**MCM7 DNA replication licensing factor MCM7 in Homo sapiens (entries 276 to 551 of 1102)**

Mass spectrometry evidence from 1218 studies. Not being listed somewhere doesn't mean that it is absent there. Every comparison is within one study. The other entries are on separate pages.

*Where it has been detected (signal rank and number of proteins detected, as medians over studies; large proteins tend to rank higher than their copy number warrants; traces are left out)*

- RERF-LC-KJ cells: rank 390 of 3300 (1 study)
- mammary epithelial and breast cancer cell lines: rank 450 of 4300 (1 study)
- NCI-H838 cells: rank 380 of 3100 (1 study)
- MelJuSo cells: rank 480 of 5000 (2 studies, 450 to 520)
- JHOC-5 cells: rank 570 of 6900 (2 studies, 370 to 760)
- transplanted colon organoids: rank 470 of 4700 (1 study)
- DAOY cells: rank 530 of 5900 (2 studies, 460 to 600)
- cerebral organoids: rank 490 of 5100 (8 studies, middle half 380 to 780)
- ECRF24 cells: rank 400 of 3300 (1 study)
- SW1463 cells: rank 650 of 8600 (1 study)
- DKFZ-BT40 cells: rank 530 of 5600 (1 study)
- IMR-90 cells: rank 620 of 7500 (1 study)
- KURAMOCHI cells: rank 510 of 5100 (1 study)
- OV231 cells: rank 610 of 7200 (1 study)
- NCI-H1975 cells: rank 530 of 5500 (2 studies, 310 to 750)
- H1688 cells: rank 330 of 2200 (1 study)
- telencephalic organoids: rank 550 of 5900 (1 study)
- AMO-1 cells: rank 450 of 3900 (2 studies, 290 to 610)
- AC16 cells: rank 580 of 6500 (2 studies, 510 to 660)
- NCI-H23 cells: rank 530 of 5400 (2 studies, 520 to 550)
- A549 cells: rank 580 of 6300 (28 studies, middle half 420 to 790)
- dermal microvascular endothelial cells: rank 600 of 6700 (2 studies, 530 to 660)
- RD cells (Homo sapiens with Enterovirus A71): rank 370 of 2600 (1 study)
- SNU-423 cells: rank 600 of 6600 (1 study)
- CD4+ CAR-T cells: rank 520 of 5100 (1 study)
- renal proximal tubular epithelial cells: rank 640 of 7500 (1 study)
- U251 cells: rank 540 of 5400 (3 studies, 390 to 650)
- 2102Ep cells: rank 420 of 3200 (1 study)
- SeAx cells: rank 430 of 3500 (1 study)
- leukemic stem/progenitor cells: rank 660 of 7800 (1 study)
- HEK293T cells (Homo sapiens with Severe acute respiratory syndrome coronavirus 2): rank 540 of 5200 (1 study)
- SK-MEL-147 cells: rank 670 of 8000 (1 study)
- MEL202 R625G-DEG cells: rank 660 of 7900 (1 study)
- HFFF-TERT fibroblasts (Homo sapiens with human cytomegalovirus): rank 570 of 5800 (1 study)
- NCI-H2030 cells: rank 560 of 5600 (2 studies, 500 to 640)
- pelvis: rank 560 of 5400 (1 study)
- lung endothelial cells: rank 700 of 8500 (1 study)
- HCC827 cells: rank 510 of 4500 (2 studies, 290 to 730)
- pelvis bone marrow: rank 560 of 5500 (1 study)
- SK-N-SH cells: rank 440 of 3300 (1 study)
- NCI-H292 cells: rank 340 of 2000 (1 study)
- 143B cells: rank 510 of 4500 (1 study)
- A-498 cells: rank 560 of 5300 (2 studies, 440 to 680)
- OVCAR-8 cells: rank 590 of 6000 (3 studies, 380 to 770)
- LNCaP AI cells: rank 630 of 6700 (1 study)
- SQ20B cells: rank 440 of 3200 (1 study)
- jejunal enteroids: rank 630 of 6700 (1 study)
- HEL cells: rank 570 of 5500 (1 study)
- H4 cells: rank 560 of 5100 (1 study)
- liver sinusoidal endothelial cells: rank 650 of 6800 (1 study)
- SK-N-SH cells (Homo sapiens with West Nile virus): rank 440 of 3200 (1 study)
- CHLA-266 cells: rank 410 of 2700 (1 study)
- ACHN cells: rank 460 of 3400 (1 study)
- glioma stem cells: rank 660 of 7000 (3 studies, 440 to 680)
- UPMM3 cells: rank 460 of 3200 (1 study)
- fibroblasts (Homo sapiens with Human betaherpesvirus 5): rank 670 of 6900 (1 study)
- LPS141 cells: rank 660 of 6600 (1 study)
- JSQ-3 cells: rank 460 of 3300 (1 study)
- peripheral blood leukocytes: rank 520 of 4100 (1 study)
- brainstem organoids: rank 450 of 3000 (1 study)
- HT-29 cells: rank 690 of 7100 (6 studies, 230 to 980)
- BEAS-2B cells: rank 590 of 5100 (2 studies, 500 to 680)
- A431/CCKBR cells: rank 490 of 3500 (1 study)
- neural progenitor cells: rank 520 of 4000 (6 studies, 330 to 1500)
- RD cells: rank 740 of 7700 (2 studies, 700 to 770)
- fibroblasts (Homo sapiens with human cytomegalovirus): rank 680 of 6600 (1 study)
- bone marrow mesenchymal stem cells: rank 620 of 5500 (2 studies, 270 to 980)
- HFE cells: rank 350 of 1700 (1 study)
- VCaP cells: rank 670 of 6300 (2 studies, 460 to 890)
- AML cells: rank 650 of 5800 (4 studies, 180 to 910)
- MCF7 and T47D cells: rank 740 of 7400 (1 study)
- BT12 cells: rank 420 of 2400 (1 study)
- A375 cells: rank 650 of 5600 (16 studies, middle half 410 to 920)
- SiHa cells (Homo sapiens with Human papillomavirus type 16): rank 540 of 3900 (1 study)
- T47D cells: rank 570 of 4300 (8 studies, middle half 440 to 870)
- BLM cells: rank 760 of 7700 (1 study)
- HSC-6 cells: rank 500 of 3200 (1 study)
- RPE1 cells: rank 480 of 3000 (5 studies, 360 to 1600)
- MDA-MB-231-LM2 cells: rank 650 of 5600 (1 study)
- SK-MEL-239 cells: rank 600 of 4700 (1 study)
- RPTEC/TERT1 cells: rank 500 of 3300 (2 studies, 380 to 640)
- A431 cells: rank 690 of 6200 (4 studies, 180 to 1400)
- Calu-3 cells: rank 760 of 7400 (2 studies, 460 to 1000)
- RH36 cells: rank 580 of 4300 (1 study)
- IMR-32 cells: rank 500 of 3200 (1 study)
- lentoid bodies: rank 830 of 8700 (1 study)
- Caki-2 cells: rank 410 of 2100 (2 studies, 370 to 440)
- THP-1 macrophages (Homo sapiens with Vaccinia virus): rank 760 of 7200 (1 study)
- N/TERT-1 keratinocytes: rank 740 of 6900 (1 study)
- EBC-1 cells: rank 640 of 5000 (2 studies, 430 to 850)
- SCC61 cells: rank 520 of 3300 (1 study)
- SK-N-BE(2)-C cells: rank 630 of 4700 (1 study)
- LNCaP cells: rank 650 of 5000 (8 studies, middle half 400 to 740)
- SKOV3-IP1 cells: rank 730 of 6300 (1 study)
- Caki-1 cells: rank 480 of 2800 (2 studies, 470 to 500)
- Hs 578T cells: rank 690 of 5600 (2 studies, 410 to 980)
- MDA-MB-231 cells: rank 620 of 4500 (37 studies, middle half 510 to 960)
- hTERT RPE-1 cells: rank 780 of 7100 (3 studies, 590 to 1100)
- PC-3 cells: rank 710 of 5800 (10 studies, middle half 660 to 970)
- SK-N-SH cells (Homo sapiens with Severe acute respiratory syndrome coronavirus 2): rank 630 of 4600 (1 study)
- HD-MB03 cells: rank 610 of 4300 (2 studies, 590 to 630)
- frontal lobe: rank 510 of 3000 (1 study)
- iPSC-derived myoblasts: rank 710 of 5700 (1 study)
- LM2 cells: rank 810 of 7400 (1 study)
- HT-1080 cells: rank 670 of 5000 (5 studies, 220 to 850)
- GAMG cells: rank 790 of 7000 (2 studies, 450 to 1100)
- Calu-3 cells (Homo sapiens with Severe acute respiratory syndrome coronavirus 2): rank 820 of 7400 (4 studies, 490 to 1100)
- vertebra: rank 720 of 5700 (1 study)
- HFFF2 cells (Homo sapiens with Human betaherpesvirus 5): rank 790 of 6800 (1 study)
- LN-229 cells: rank 420 of 2000 (2 studies, 130 to 710)
- WM239A cells: rank 810 of 7200 (1 study)
- teratoma: rank 570 of 3400 (1 study)
- H1975 cells: rank 540 of 3000 (1 study)
- enteroids: rank 780 of 6300 (1 study)
- SiHa cells: rank 370 of 1400 (1 study)
- ovarian tumor: rank 860 of 7300 (3 studies, 820 to 2000)
- colorectal cancer organoids: rank 790 of 6200 (3 studies, 620 to 990)
- RT-112 cells: rank 510 of 2600 (2 studies, 230 to 790)
- PL45 cells: rank 500 of 2500 (1 study)
- hCMEC/D3 cells: rank 740 of 5500 (2 studies, 230 to 1300)
- SU-DIPGXIII cells: rank 520 of 2600 (1 study)
- Panc-1 cells: rank 760 of 5600 (8 studies, middle half 700 to 930)
- umbilical vein endothelial cells: rank 760 of 5600 (4 studies, 280 to 2000)
- Capan-2 cells: rank 500 of 2400 (3 studies, 470 to 760)
- BE(2)-C cells: rank 760 of 5400 (2 studies, 470 to 1000)
- N/TERT keratinocytes: rank 710 of 4700 (1 study)
- HaCaT cells: rank 590 of 3200 (8 studies, middle half 470 to 920)
- Panc 10.05 cells: rank 770 of 5500 (1 study)
- OVCAR-3 cells: rank 890 of 7300 (3 studies, 780 to 920)
- fibroblasts (Homo sapiens with Murine respirovirus): rank 900 of 7300 (1 study)
- Huh7 xenograft tumor (Homo sapiens with Mus musculus): rank 700 of 4400 (1 study)
- trophoblast stem cells: rank 780 of 5200 (2 studies, 720 to 830)
- pancreatic duct-like organoids: rank 780 of 5200 (2 studies, 680 to 890)
- OSU-CLL cells: rank 320 of 840 (1 study)
- H292 cells: rank 450 of 1700 (1 study)
- SK-MEL-2 cells: rank 900 of 6600 (1 study)
- HK-2 cells: rank 750 of 4600 (2 studies, 620 to 880)
- 786-O cells: rank 480 of 1900 (2 studies, 410 to 560)
- MKN cells: rank 520 of 2200 (1 study)
- A549-ACE2 cells (Homo sapiens with Severe acute respiratory syndrome-related coronavirus): rank 840 of 5700 (1 study)
- WPMY-1 cells: rank 620 of 3100 (1 study)
- OMM2.5 cells: rank 650 of 3400 (1 study)
- NCI-H1650 cells: rank 650 of 3300 (1 study)
- HPNE cells: rank 790 of 4900 (1 study)
- HepAD38 cells: rank 750 of 4400 (1 study)
- HCC1937 cells: rank 720 of 4100 (1 study)
- UPMD2 cells: rank 640 of 3200 (1 study)
- iPSC-derived midbrain progenitor cells: rank 930 of 6700 (1 study)
- iPSC-derived astrocytes (Homo sapiens with JC polyomavirus): rank 1000 of 7600 (1 study)
- PC-3 and PC-3M cells: rank 590 of 2600 (1 study)
- NUGC cells: rank 550 of 2200 (1 study)
- MFM223 and MDA-MB-231 cells: rank 960 of 6900 (1 study)
- brain microvascular endothelial cells: rank 810 of 4900 (5 studies, 430 to 1600)
- SK-BR-3 cells: rank 880 of 5600 (3 studies, 830 to 1600)
- aortic endothelial cells: rank 920 of 6100 (2 studies, 450 to 1400)
- bone marrow: rank 730 of 3800 (2 studies, 580 to 890)
- SUIT-2.028 cells: rank 500 of 1700 (1 study)
- KM12 cells: rank 880 of 5500 (2 studies, 590 to 1200)
- MNT-1 cells: rank 910 of 5800 (2 studies, 350 to 1500)
- iPSC-derived neural cells: rank 1100 of 8300 (1 study)
- cardiac microtissue: rank 690 of 3300 (1 study)
- U-87 MG cells: rank 870 of 5200 (4 studies, 360 to 1400)
- thymus: rank 670 of 3100 (1 study)
- iPSC-derived neuronal cells: rank 1100 of 7600 (1 study)
- podocytes: rank 630 of 2700 (2 studies, 490 to 760)
- olfactory neuroepithelial cells: rank 660 of 2900 (1 study)
- bone marrow plasma cells: rank 940 of 5900 (1 study)
- liver endothelial cells: rank 1100 of 8400 (1 study)
- pericytes (Homo sapiens with Human immunodeficiency virus 1 with Severe acute respiratory syndrome coronavirus 2): rank 990 of 6500 (1 study)
- SF188 cells: rank 650 of 2800 (1 study)
- pericytes: rank 1000 of 6500 (1 study)
- SNU-475 cells: rank 400 of 1000 (1 study)
- HUVEC: rank 980 of 6300 (6 studies, 500 to 1800)
- endothelial cells: rank 820 of 4300 (1 study)
- HFFF-TERT fibroblasts (Homo sapiens with Human betaherpesvirus 5): rank 1000 of 7000 (2 studies, 740 to 1400)
- breast cell lines: rank 610 of 2300 (1 study)
- SK-HEP-1 cells: rank 760 of 3600 (1 study)
- THP-1 macrophages: rank 890 of 4900 (7 studies, 510 to 2900)
- OVSAHO cells: rank 900 of 5000 (1 study)
- PSN1 cells: rank 1200 of 8900 (1 study)
- SCC-25 cells: rank 730 of 3300 (1 study)
- prostate tumor orthograft (Homo sapiens with Mus musculus): rank 700 of 3000 (1 study)
- C-33 A cells: rank 480 of 1400 (1 study)
- trophectoderm stem cells: rank 710 of 3000 (1 study)
- myoblasts: rank 580 of 2000 (1 study)
- SUIT-2 cells: rank 620 of 2300 (2 studies, 590 to 650)
- KM12C cells: rank 1100 of 6800 (1 study)
- SW1990 cells: rank 1100 of 7000 (1 study)
- MEG-01 cells: rank 1100 of 7300 (2 studies, 400 to 1800)
- HPDE cells: rank 660 of 2500 (1 study)
- luminal progenitor cells: rank 1000 of 5800 (1 study)
- HFF-1 cells (Homo sapiens with Human betaherpesvirus 5): rank 960 of 5100 (1 study)
- CD8+ T cells: rank 620 of 2100 (2 studies, 390 to 850)
- OKF6/TERT1 cells: rank 870 of 4100 (1 study)
- SK-OV-3 cells: rank 940 of 4800 (3 studies, 880 to 1100)
- H1944 cells: rank 700 of 2700 (1 study)
- A375R cells: rank 1000 of 5600 (1 study)
- pericytes (Homo sapiens with Severe acute respiratory syndrome coronavirus 2): rank 1100 of 6500 (1 study)
- Huh7 cells (Homo sapiens with Poliovirus): rank 580 of 1800 (1 study)
- hTERT-BJ-5ta fibroblasts: rank 670 of 2300 (1 study)
- tumor: rank 1100 of 6200 (1 study)
- fibroblasts: rank 1100 of 5700 (6 studies, 640 to 1500)
- stem cell-derived islets: rank 960 of 4700 (1 study)
- iPSC-derived cardiomyocytes: rank 960 of 4600 (8 studies, middle half 460 to 1300)
- iPSC-derived neural stem cells (Homo sapiens with Dengue virus): rank 550 of 1500 (1 study)
- RCC4 cells: rank 1100 of 6300 (1 study)
- MCF10A cells: rank 960 of 4500 (10 studies, middle half 690 to 1200)
- HPAC cells: rank 700 of 2400 (3 studies, 480 to 730)
- glioblastoma stem cells: rank 770 of 2900 (2 studies, 380 to 1200)
- urothelial cells: rank 1200 of 7500 (1 study)
- iPSC-derived neural stem cells: rank 560 of 1500 (1 study)
- urothelial cells (Homo sapiens with BK polyomavirus): rank 1300 of 7500 (1 study)
- blastocyst: rank 1100 of 5800 (1 study)
- Huh7 cells (Homo sapiens with Zika virus): rank 620 of 1800 (1 study)
- MDA-MB-415 cells: rank 920 of 4000 (1 study)
- VL-17A cells: rank 1100 of 6100 (1 study)
- HMEC-1 cells: rank 840 of 3300 (1 study)
- testis: rank 910 of 3900 (2 studies, 790 to 1000)
- HepG2 cells: rank 1100 of 5800 (19 studies, middle half 720 to 1300)
- Huh7 cells (Homo sapiens with Dengue virus): rank 640 of 1800 (1 study)
- dental pulp stem cells: rank 990 of 4400 (1 study)
- H1792 cells: rank 810 of 2900 (1 study)
- cardiac organoids: rank 1100 of 5200 (2 studies, 840 to 1300)
- SNU-387 cells: rank 1200 of 6300 (2 studies)
- epidermis: rank 780 of 2600 (1 study)
- induced neurons: rank 1200 of 6700 (4 studies, 700 to 2100)
- cardiac endothelial cells: rank 1400 of 8400 (1 study)
- cholangiocytes: rank 1300 of 7500 (1 study)
- epithelial cells: rank 830 of 2900 (1 study)
- HPAF-II cells: rank 810 of 2700 (3 studies, 730 to 1100)
- ARPE-19 cells: rank 1300 of 6600 (2 studies, 1200 to 1400)
- AsPC-1 cells: rank 1000 of 4000 (3 studies, 760 to 1200)
- double-positive cells: rank 1200 of 5800 (1 study)
- iPSC-derived neural stem cells (Homo sapiens with Zika virus): rank 620 of 1500 (1 study)
- HEK293T cells (Homo sapiens with Human immunodeficiency virus 1): rank 460 of 800 (1 study)
- melanoma: rank 1400 of 7300 (3 studies, 510 to 2200)
- neuroepithelial stem cells: rank 930 of 3200 (1 study)
- medial ganglionic eminence: rank 450 of 760 (1 study)
- triple-negative breast cancer cells: rank 780 of 2300 (1 study)
- HFF-1 cells: rank 1100 of 4700 (4 studies, 720 to 2700)
- pluripotent stem cell-derived neurons: rank 1100 of 4100 (1 study)
- KM12SM cells: rank 1400 of 6700 (1 study)
- patient-derived tumoroids: rank 1400 of 6600 (1 study)
- BeWo b30 cells: rank 1100 of 4000 (1 study)
- aortic smooth muscle cells: rank 1200 of 5300 (1 study)
- astrocytes (Homo sapiens with Human immunodeficiency virus 1 with Severe acute respiratory syndrome coronavirus 2): rank 1300 of 5600 (1 study)
- cancer-associated fibroblasts: rank 1400 of 6700 (2 studies, 1300 to 1500)
- kidney cortex: rank 540 of 960 (1 study)
- differentiated SH-SY5Y cells: rank 630 of 1300 (1 study)
- embryo: rank 600 of 1200 (1 study)
- THP-1 cells (Homo sapiens with Mycobacterium marinum): rank 970 of 3100 (1 study)
- brain organoids (Homo sapiens with Oropouche virus): rank 1300 of 5200 (1 study)
- kidney organoids: rank 1100 of 3800 (2 studies, 920 to 1300)
- HGEK-16 gingival keratinocytes (Homo sapiens with Aggregatibacter aphrophilus): rank 1000 of 3300 (1 study)
- H226 cells: rank 1000 of 3100 (1 study)
- HEK293T cells (Homo sapiens with Human immunodeficiency virus 2): rank 510 of 810 (1 study)
- BT40 cells: rank 1200 of 4600 (1 study)
- HGEK-16 gingival keratinocytes (Homo sapiens with Aggregatibacter actinomycetemcomitans): rank 1000 of 3300 (1 study)
- stem cell-derived cardiomyocyte aggregates: rank 1100 of 4000 (1 study)
- cortical organoids: rank 1300 of 4900 (4 studies, 290 to 2200)
- vertebral bone marrow: rank 510 of 760 (1 study)
- lung: rank 1500 of 6700 (4 studies, 1100 to 2500)
- skull: rank 1200 of 4200 (2 studies, 930 to 1500)
- gingival fibroblasts (Homo sapiens with Human alphaherpesvirus 1): rank 1400 of 5200 (1 study)
- HGEK-16 gingival keratinocytes: rank 1100 of 3100 (1 study)
- CuFi-5 cells: rank 1200 of 3700 (1 study)
- tonsil: rank 1400 of 5000 (1 study)
- colon goblet cells: rank 1600 of 6800 (1 study)
- 1411H cells: rank 910 of 2100 (1 study)
- Hs 766T cells: rank 980 of 2400 (2 studies, 660 to 1300)
- peripheral blood mononuclear cells: rank 1600 of 6100 (4 studies, 850 to 2800)
- placenta barrier model: rank 1700 of 7000 (1 study)
- skin fibroblasts: rank 1300 of 4100 (7 studies, 520 to 3600)
- HGEK-16 gingival keratinocytes (Homo sapiens with Aggregatibacter aphrophilus with Aggregatibacter actinomycetemcomitans): rank 1200 of 3300 (1 study)
- mammary xenograft tumor (Homo sapiens with Mus musculus): rank 1800 of 8100 (1 study)
- astrocytes (Homo sapiens with Severe acute respiratory syndrome coronavirus 2): rank 1500 of 5600 (1 study)